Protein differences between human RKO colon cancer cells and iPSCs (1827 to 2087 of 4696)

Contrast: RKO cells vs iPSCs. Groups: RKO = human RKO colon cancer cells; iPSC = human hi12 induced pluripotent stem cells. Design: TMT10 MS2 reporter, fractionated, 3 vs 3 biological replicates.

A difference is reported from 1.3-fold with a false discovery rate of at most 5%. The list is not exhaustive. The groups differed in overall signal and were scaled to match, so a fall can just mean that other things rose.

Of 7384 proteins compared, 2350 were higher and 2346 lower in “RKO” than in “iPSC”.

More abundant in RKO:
Myc proto-oncogene protein (MYC): 2.1×, 3/3 agree; Golgin subfamily A member 1 (GOLGA1): 2.1×, 3/3 agree; Tyrosine-protein kinase ABL2 (ABL2): 2.1×, 3/3 agree; Isocitrate dehydrogenase [NAD] subunit beta, mitochondrial (IDH3B): 2.1×, 3/3 agree; Bombesin receptor-activated protein C6orf89 (C6orf89): 2.1×, 3/3 agree; Diacylglycerol kinase epsilon (DGKE): 2.1×, 3/3 agree; mRNA-decapping enzyme 1A (DCP1A): 2.1×, 3/3 agree; Exosome complex exonuclease RRP44 (DIS3): 2.1×, 3/3 agree; COMM domain-containing protein 9 (COMMD9): 2.1×, 3/3 agree; Eukaryotic translation initiation factor 3 subunit M (EIF3M): 2.1×, 3/3 agree; Calnexin (CANX): 2.1×, 3/3 agree; Myb/SANT-like DNA-binding domain-containing protein 3 (MSANTD3): 2.1×, 3/3 agree; DnaJ homolog subfamily B member 4 (DNAJB4): 2.1×, 3/3 agree; Purine nucleoside phosphorylase (PNP): 2.1×, 3/3 agree; Plasma membrane calcium-transporting ATPase 3 (ATP2B3): 2.1×, 3/3 agree; Ras and Rab interactor 1 (RIN1): 2.1×, 3/3 agree; NHL repeat-containing protein 2 (NHLRC2): 2.1×, 3/3 agree; Integrin alpha-5 (ITGA5): 2.1×, 3/3 agree; UPF0488 protein C8orf33 (C8orf33): 2.1×, 3/3 agree; E3 ubiquitin-protein ligase TRIM47 (TRIM47): 2.1×, 3/3 agree.
Calpain-15 (CAPN15): 2.1×, 3/3 agree; Endoplasmic reticulum-Golgi intermediate compartment protein 2 (ERGIC2): 2.1×, 3/3 agree; Protein LZIC (LZIC): 2.1×, 3/3 agree; NAD-dependent malic enzyme, mitochondrial (ME2): 2.1×, 3/3 agree; Tumor protein D52 (TPD52): 2.1×, 3/3 agree; SPRY domain-containing protein 4 (SPRYD4): 2.1×, 3/3 agree; Exosome complex component RRP4 (EXOSC2): 2.1×, 3/3 agree; Thymidine kinase 2, mitochondrial (TK2): 2.1×, 3/3 agree; Protein FAM210A (FAM210A): 2.1×, 3/3 agree; Aprataxin (APTX): 2.1×, 3/3 agree; NADH dehydrogenase [ubiquinone] flavoprotein 2, mitochondrial (NDUFV2): 2.1×, 3/3 agree; Guanylate kinase (GUK1): 2.1×, 3/3 agree; Phosphatidylinositol-3-phosphate phosphatase MTMR1 (MTMR1): 2.1×, 3/3 agree; Required for meiotic nuclear division protein 1 homolog (RMND1): 2.1×, 3/3 agree; Protein N-lysine methyltransferase METTL21A (METTL21A): 2.1×, 3/3 agree; Large ribosomal subunit protein bL19m (MRPL19): 2×, 3/3 agree; Hypoxanthine-guanine phosphoribosyltransferase (HPRT1): 2×, 3/3 agree; Mitotic spindle assembly checkpoint protein MAD2A (MAD2L1): 2×, 3/3 agree; V-type proton ATPase subunit S1 (ATP6AP1): 2×, 3/3 agree; Rab9 effector protein with kelch motifs (RABEPK): 2×, 3/3 agree.
Ligand-dependent corepressor (LCOR): 2×, 3/3 agree; Syndecan-1 (SDC1): 2×, 3/3 agree; Protein FRA10AC1 (FRA10AC1): 2×, 3/3 agree; General transcription factor 3C polypeptide 6 (GTF3C6): 2×, 3/3 agree; Nucleolar protein 8 (NOL8): 2×, 3/3 agree; Zinc finger protein 384 (ZNF384): 2×, 3/3 agree; Protein unc-119 homolog A (UNC119): 2×, 3/3 agree; DNA dC->dU-editing enzyme APOBEC-3C (APOBEC3C): 2×, 3/3 agree; TOM1-like protein 2 (TOM1L2): 2×, 3/3 agree; 10 kDa heat shock protein, mitochondrial (HSPE1): 2×, 3/3 agree; NADH dehydrogenase [ubiquinone] 1 alpha subcomplex subunit 9, mitochondrial (NDUFA9): 2×, 3/3 agree; Deoxyribose-phosphate aldolase (DERA): 2×, 3/3 agree; Coiled-coil domain-containing protein 86 (CCDC86): 2×, 3/3 agree; DNA-directed RNA polymerases I, II, and III subunit RPABC3 (POLR2H): 2×, 3/3 agree; BTB/POZ domain-containing protein KCTD15 (KCTD15): 2×, 3/3 agree; Molybdenum cofactor sulfurase (MOCOS): 2×, 3/3 agree; Endogenous retrovirus group K3 member 1 (ERVK3-1): 2×, 3/3 agree; Fibronectin type-III domain-containing protein 3A (FNDC3A): 2×, 3/3 agree; Ribonucleoside-diphosphate reductase large subunit (RRM1): 2×, 3/3 agree; 28S rRNA (cytosine(4447)-C(5))-methyltransferase (NOP2): 2×, 3/3 agree.
Histidine--tRNA ligase, cytoplasmic (HARS1): 2×, 3/3 agree; V-type proton ATPase 16 kDa proteolipid subunit c (ATP6V0C): 2×, 3/3 agree; U6 snRNA (guanine-N(2))-methyltransferase THUMPD2 (THUMPD2): 2×, 3/3 agree; Small COPII coat GTPase SAR1B (SAR1B): 2×, 3/3 agree; Inositol polyphosphate 1-phosphatase (INPP1): 2×, 3/3 agree; Alpha-parvin (PARVA): 2×, 3/3 agree; Steroid hormone receptor ERR1 (ESRRA): 2×, 3/3 agree; MAP kinase-activated protein kinase 2 (MAPKAPK2): 2×, 3/3 agree; Zinc finger protein 639 (ZNF639): 2×, 3/3 agree; Torsin-1B (TOR1B): 2×, 3/3 agree; Rab5 GDP/GTP exchange factor (RABGEF1): 2×, 3/3 agree; Mitochondrial adenyl nucleotide antiporter SLC25A25 (SLC25A25): 2×, 3/3 agree; Peroxisomal acyl-coenzyme A oxidase 1 (ACOX1): 2×, 3/3 agree; Multivesicular body subunit 12B (MVB12B): 2×, 3/3 agree; Ceramide transfer protein (CERT1): 2×, 3/3 agree; Mediator of RNA polymerase II transcription subunit 14 (MED14): 2×, 3/3 agree; Transducin beta-like protein 2 (TBL2): 2×, 3/3 agree; 5'-AMP-activated protein kinase subunit gamma-1 (PRKAG1): 2×, 3/3 agree; tRNA (34-2'-O)-methyltransferase regulator WDR6 (WDR6): 2×, 3/3 agree; Diphthine methyltransferase (DPH7): 2×, 3/3 agree.
Integrin beta-1 (ITGB1): 2×, 3/3 agree; A0A1P0AZG4: 2×, 3/3 agree; Early endosome antigen 1 (EEA1): 2×, 3/3 agree; NADH dehydrogenase [ubiquinone] 1 beta subcomplex subunit 3 (NDUFB3): 2×, 3/3 agree; Protein GOLM2 (GOLM2): 2×, 3/3 agree; Actin-related protein 2/3 complex subunit 2 (ARPC2): 2×, 3/3 agree; Solute carrier family 12 member 2 (SLC12A2): 2×, 3/3 agree; Bifunctional methylenetetrahydrofolate dehydrogenase/cyclohydrolase, mitochondrial (MTHFD2): 2×, 3/3 agree; Anaphase-promoting complex subunit 5 (ANAPC5): 2×, 3/3 agree; Ras-related protein Rab-2A (RAB2A): 2×, 3/3 agree; Elongation factor Ts, mitochondrial (TSFM): 2×, 3/3 agree; [F-actin]-monooxygenase MICAL3 (MICAL3): 2×, 3/3 agree; Inhibitor of nuclear factor kappa-B kinase subunit alpha (CHUK): 2×, 3/3 agree; Glutamate-rich protein 5 (ERICH5): 2×, 3/3 agree; Delta-1-pyrroline-5-carboxylate synthase (ALDH18A1): 2×, 3/3 agree; Protein MEMO1 (MEMO1): 2×, 3/3 agree; Nucleotide exchange factor SIL1 (SIL1): 2×, 3/3 agree; Rap1 GTPase-GDP dissociation stimulator 1 (RAP1GDS1): 2×, 3/3 agree; Stomatin-like protein 2, mitochondrial (STOML2): 2×, 3/3 agree; Oxidation resistance protein 1 (OXR1): 2×, 3/3 agree.
Ubiquitin carboxyl-terminal hydrolase 5 (USP5): 2×, 3/3 agree; Prostaglandin E synthase 3 (PTGES3): 2×, 3/3 agree; Proteasome assembly chaperone 2 (PSMG2): 2×, 3/3 agree; Alpha-centractin (ACTR1A): 2×, 3/3 agree; Zinc finger protein AEBP2 (AEBP2): 2×, 3/3 agree; Probable helicase senataxin (SETX): 2×, 3/3 agree; Dynamin-1-like protein (DNM1L): 2×, 3/3 agree; AH receptor-interacting protein (AIP): 2×, 3/3 agree; Phosphatidylinositol 3-kinase regulatory subunit alpha (PIK3R1): 2×, 3/3 agree; ADP-ribosylation factor GTPase-activating protein 3 (ARFGAP3): 2×, 3/3 agree; Serine protease FAM111A (FAM111A): 2×, 3/3 agree; 6-phosphofructo-2-kinase/fructose-2,6-bisphosphatase 3 (PFKFB3): 2×, 3/3 agree; ADP-ribosylation factor 4 (ARF4): 2×, 3/3 agree; Eukaryotic translation elongation factor 1 epsilon-1 (EEF1E1): 2×, 3/3 agree; Dehydrogenase/reductase SDR family member 7 (DHRS7): 2×, 3/3 agree; DNA-binding protein SATB1 (SATB1): 2×, 3/3 agree; Meiosis regulator and mRNA stability factor 1 (MARF1): 2×, 3/3 agree; Pleckstrin homology domain-containing family F member 2 (PLEKHF2): 2×, 3/3 agree; Nucleolar MIF4G domain-containing protein 1 (NOM1): 2×, 3/3 agree; Cytochrome c oxidase subunit 6C (COX6C): 2×, 3/3 agree.
Ribonucleoside-diphosphate reductase subunit M2 (RRM2): 2×, 3/3 agree; Sp110 nuclear body protein (SP110): 2×, 3/3 agree; Nucleoporin NUP188 (NUP188): 2×, 3/3 agree; Vinexin (SORBS3): 2×, 3/3 agree; Glutamyl-tRNA(Gln) amidotransferase subunit C, mitochondrial (GATC): 2×, 3/3 agree; UV excision repair protein RAD23 homolog B (RAD23B): 2×, 3/3 agree; MMS19 nucleotide excision repair protein homolog (MMS19): 2×, 3/3 agree; Regulator of chromosome condensation (RCC1): 2×, 3/3 agree; Dipeptidyl peptidase 9 (DPP9): 2×, 3/3 agree; Outer dense fiber protein 2 (ODF2): 2×, 3/3 agree; tRNA-uridine aminocarboxypropyltransferase 1 (DTWD1): 2×, 3/3 agree.

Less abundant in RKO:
Zinc finger protein 316 (ZNF316): 2.3×, 3/3 agree; Alpha-1-syntrophin (SNTA1): 2.3×, 3/3 agree; ADP-ribosylation factor-like protein 6-interacting protein 6 (ARL6IP6): 2.3×, 3/3 agree; E3 ubiquitin-protein ligase Praja-2 (PJA2): 2.3×, 3/3 agree; Phorbol-12-myristate-13-acetate-induced protein 1 (PMAIP1): 2.3×, 3/3 agree; Matrix metalloproteinase-14 (MMP14): 2.3×, 3/3 agree; GTPase NRas (NRAS): 2.3×, 3/3 agree; RecQ-mediated genome instability protein 1 (RMI1): 2.3×, 3/3 agree; Transcription factor SOX-9 (SOX9): 2.3×, 3/3 agree; Solute carrier family 2, facilitated glucose transporter member 1 (SLC2A1): 2.3×, 3/3 agree; Lymphocyte antigen 75 (LY75): 2.3×, 3/3 agree; Alpha-aminoadipic semialdehyde dehydrogenase (ALDH7A1): 2.3×, 3/3 agree; Rho GTPase-activating protein 39 (ARHGAP39): 2.3×, 3/3 agree; DNA replication licensing factor MCM5 (MCM5): 2.3×, 3/3 agree; Protein kintoun (DNAAF2): 2.3×, 3/3 agree; Wee1-like protein kinase (WEE1): 2.3×, 3/3 agree; DNA topoisomerase 2-alpha (TOP2A): 2.3×, 3/3 agree; Sodium-coupled neutral amino acid symporter 2 (SLC38A2): 2.3×, 3/3 agree; B-cell CLL/lymphoma 9 protein (BCL9): 2.3×, 3/3 agree; Pogo transposable element with ZNF domain (POGZ): 2.3×, 3/3 agree; Protein O-glucosyltransferase 1 (POGLUT1): 2.3×, 3/3 agree; Chromobox protein homolog 5 (CBX5): 2.3×, 3/3 agree; Cell division control protein 6 homolog (CDC6): 2.3×, 3/3 agree; Catenin delta-1 (CTNND1): 2.3×, 3/3 agree.
FERM, ARHGEF and pleckstrin domain-containing protein 1 (FARP1): 2.3×, 3/3 agree; Protein unc-13 homolog B (UNC13B): 2.3×, 3/3 agree; Tubulin-specific chaperone E (TBCE): 2.3×, 3/3 agree; E3 ubiquitin-protein ligase CHFR (CHFR): 2.3×, 3/3 agree; PRKCA-binding protein (PICK1): 2.3×, 3/3 agree; Protein NDRG3 (NDRG3): 2.3×, 3/3 agree; Transcription intermediary factor 1-alpha (TRIM24): 2.3×, 3/3 agree; Trinucleotide repeat-containing gene 6A protein (TNRC6A): 2.3×, 3/3 agree; Protein phosphatase 1 regulatory subunit 37 (PPP1R37): 2.3×, 3/3 agree; Activity-dependent neuroprotector homeobox protein 2 (ADNP2): 2.3×, 3/3 agree; Protein FAM234A (FAM234A): 2.3×, 3/3 agree; Tubulinyl-Tyr carboxypeptidase 2 (VASH2): 2.3×, 3/3 agree; NPC intracellular cholesterol transporter 2 (NPC2): 2.3×, 3/3 agree; Ras-related protein Rab-9A (RAB9A): 2.3×, 3/3 agree; Keratin, type I cytoskeletal 19 (KRT19): 2.3×, 3/3 agree; Xyloside xylosyltransferase 1 (XXYLT1): 2.3×, 3/3 agree; SPATS2-like protein (SPATS2L): 2.3×, 3/3 agree; Delta-1-pyrroline-5-carboxylate dehydrogenase, mitochondrial (ALDH4A1): 2.3×, 3/3 agree; Isocitrate dehydrogenase [NADP], mitochondrial (IDH2): 2.3×, 3/3 agree; Probable ATP-dependent RNA helicase DHX35 (DHX35): 2.3×, 3/3 agree; Peptidyl-prolyl cis-trans isomerase FKBP14 (FKBP14): 2.2×, 3/3 agree; Vacuolar protein sorting-associated protein 41 homolog (VPS41): 2.2×, 3/3 agree; Zinc finger CCHC domain-containing protein 8 (ZCCHC8): 2.2×, 3/3 agree; Ladinin-1 (LAD1): 2.2×, 3/3 agree.
non-specific serine/threonine protein kinase (MAP4K4): 2.2×, 3/3 agree; E3 ubiquitin-protein ligase RNF34 (RNF34): 2.2×, 3/3 agree; RING finger protein 214 (RNF214): 2.2×, 3/3 agree; Coilin (COIL): 2.2×, 3/3 agree; Integrin beta-5 (ITGB5): 2.2×, 3/3 agree; Beta-galactoside alpha-2,6-sialyltransferase 1 (ST6GAL1): 2.2×, 3/3 agree; Dynein light chain 2, cytoplasmic (DYNLL2): 2.2×, 3/3 agree; Synapsin-1 (SYN1): 2.2×, 3/3 agree; [F-actin]-monooxygenase MICAL1 (MICAL1): 2.2×, 3/3 agree; UBX domain-containing protein 7 (UBXN7): 2.2×, 3/3 agree; Kinesin light chain 4 (KLC4): 2.2×, 3/3 agree; Plakophilin-2 (PKP2): 2.2×, 3/3 agree; Coiled-coil domain-containing protein 9 (CCDC9): 2.2×, 3/3 agree; Protein arginine methyltransferase NDUFAF7, mitochondrial (NDUFAF7): 2.2×, 3/3 agree; Zinc finger CCCH domain-containing protein 7B (ZC3H7B): 2.2×, 3/3 agree; m7GpppN-mRNA hydrolase (DCP2): 2.2×, 3/3 agree; Histone H2A type 2-B (H2AC21): 2.2×, 3/3 agree; 6-pyruvoyl tetrahydrobiopterin synthase (PTS): 2.2×, 3/3 agree; Pro-cathepsin H (CTSH): 2.2×, 3/3 agree; Phosphorylase b kinase regulatory subunit alpha, liver isoform (PHKA2): 2.2×, 3/3 agree; Indoleamine 2,3-dioxygenase 1 (IDO1): 2.2×, 3/3 agree; SIN3-HDAC complex-associated factor (SINHCAF): 2.2×, 3/3 agree; Zinc finger C4H2 domain-containing protein (ZC4H2): 2.2×, 3/3 agree; Zinc finger MYM-type protein 4 (ZMYM4): 2.2×, 3/3 agree.
PAX-interacting protein 1 (PAXIP1): 2.2×, 3/3 agree; Ubiquitin carboxyl-terminal hydrolase 37 (USP37): 2.2×, 3/3 agree; Bifunctional 3'-phosphoadenosine 5'-phosphosulfate synthase 2 (PAPSS2): 2.2×, 3/3 agree; TGF-beta-activated kinase 1 and MAP3K7-binding protein 2 (TAB2): 2.2×, 3/3 agree; Protein PRR14L (PRR14L): 2.2×, 3/3 agree; Serine-protein kinase ATM (ATM): 2.2×, 3/3 agree; Small ribosomal subunit protein uS14 (RPS29): 2.2×, 3/3 agree; Tyrosine-protein phosphatase non-receptor type 14 (PTPN14): 2.2×, 3/3 agree; Aldo-keto reductase family 1 member C3 (AKR1C3): 2.2×, 3/3 agree; Splicing factor 3A subunit 2 (SF3A2): 2.2×, 3/3 agree; Ribosomal RNA processing protein 36 homolog (RRP36): 2.2×, 3/3 agree; Vesicle-associated membrane protein 8 (VAMP8): 2.2×, 3/3 agree; Keratin, type II cytoskeletal 8 (KRT8): 2.2×, 3/3 agree; AN1-type zinc finger protein 6 (ZFAND6): 2.2×, 3/3 agree; Actin, alpha cardiac muscle 1 (ACTC1): 2.2×, 3/3 agree; Junction-mediating and -regulatory protein (JMY): 2.2×, 3/3 agree; EH domain-binding protein 1 (EHBP1): 2.2×, 3/3 agree; Dual specificity protein kinase CLK2 (CLK2): 2.2×, 3/3 agree; SUN domain-containing protein 1 (SUN1): 2.2×, 3/3 agree; Grancalcin (GCA): 2.2×, 3/3 agree; Adenylate kinase 4, mitochondrial (AK4): 2.2×, 3/3 agree; Autophagy protein 5 (ATG5): 2.2×, 3/3 agree; Charged multivesicular body protein 6 (CHMP6): 2.2×, 3/3 agree; NEDD4-binding protein 3 (N4BP3): 2.2×, 3/3 agree.
Serine/threonine-protein kinase Chk2 (CHEK2): 2.2×, 3/3 agree; ADP-ribosylation factor-binding protein GGA3 (GGA3): 2.2×, 3/3 agree; Death domain-associated protein 6 (DAXX): 2.2×, 3/3 agree; Prolyl 3-hydroxylase 1 (P3H1): 2.2×, 3/3 agree; Ubiquitin/ISG15-conjugating enzyme E2 L6 (UBE2L6): 2.2×, 3/3 agree; SEC14 domain and spectrin repeat-containing protein 1 (SESTD1): 2.2×, 3/3 agree; Sodium/potassium-transporting ATPase subunit alpha-3 (ATP1A3): 2.2×, 3/3 agree; Phosphatidylinositol 4-phosphate 3-kinase C2 domain-containing subunit beta (PIK3C2B): 2.2×, 3/3 agree; Pleckstrin homology domain-containing family A member 1 (PLEKHA1): 2.2×, 3/3 agree; Threonylcarbamoyladenosine tRNA methylthiotransferase (CDKAL1): 2.2×, 3/3 agree; DNA-binding protein inhibitor ID-3 (ID3): 2.2×, 3/3 agree; Fibronectin (FN1): 2.1×, 3/3 agree; FMR1-interacting protein NUFIP1 (NUFIP1): 2.1×, 3/3 agree; BCL-6 corepressor (BCOR): 2.1×, 3/3 agree; Cytohesin-2 (CYTH2): 2.1×, 3/3 agree; Tumor necrosis factor receptor superfamily member 21 (TNFRSF21): 2.1×, 3/3 agree; Coiled-coil domain-containing protein 152 (CCDC152): 2.1×, 3/3 agree; Superkiller complex protein 3 (SKIC3): 2.1×, 3/3 agree; Aurora kinase A (AURKA): 2.1×, 3/3 agree; Selenocysteine insertion sequence-binding protein 2 (SECISBP2): 2.1×, 3/3 agree; Death-inducer obliterator 1 (DIDO1): 2.1×, 3/3 agree; Bis(5'-nucleosyl)-tetraphosphatase [asymmetrical] (NUDT2): 2.1×, 3/3 agree; Disks large-associated protein 5 (DLGAP5): 2.1×, 3/3 agree; Protein phosphatase 1 regulatory subunit 21 (PPP1R21): 2.1×, 3/3 agree.
LEM domain-containing protein 2 (LEMD2): 2.1×, 3/3 agree; Rho GTPase-activating protein 12 (ARHGAP12): 2.1×, 3/3 agree; Rho guanine nucleotide exchange factor 10 (ARHGEF10): 2.1×, 3/3 agree; Tumor-associated calcium signal transducer 2 (TACSTD2): 2.1×, 3/3 agree; Pleckstrin homology domain-containing family G member 3 (PLEKHG3): 2.1×, 3/3 agree; NAD-dependent protein deacetylase sirtuin-1 (SIRT1): 2.1×, 3/3 agree; Putative lipid scramblase CLPTM1 (CLPTM1): 2.1×, 3/3 agree; Actin-binding LIM protein 1 (ABLIM1): 2.1×, 3/3 agree; Alpha-ketoglutarate-dependent dioxygenase alkB homolog 7, mitochondrial (ALKBH7): 2.1×, 3/3 agree; NPC intracellular cholesterol transporter 1 (NPC1): 2.1×, 3/3 agree.